AGPS – Alkylglycerone-phosphate synthase in Gallus gallus

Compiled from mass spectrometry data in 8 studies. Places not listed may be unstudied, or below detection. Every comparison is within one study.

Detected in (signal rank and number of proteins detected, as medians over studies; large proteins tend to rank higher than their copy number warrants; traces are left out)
  liver [#890 of 5300 (1 study)]
  bursa of Fabricius (Gallus gallus with Reticuloendotheliosis virus) [#1000 of 5600 (1 study)]
  brain [#1700 of 6300 (1 study)]
  chondrogenic micromass culture [#1700 of 5900 (1 study)]
  DT40 cells [#1700 of 5100 (2 studies, 1600 to 1900)]
  midbrain [#2800 of 5800 (1 study)]

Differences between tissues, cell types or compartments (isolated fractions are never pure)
  Gallus gallus embryo cells; migrasomes (collagen) vs cell body: 3.1-fold higher (n=3)
  Gallus gallus embryo cells; migrasomes (trypsin) vs cell body: 3-fold higher (n=2)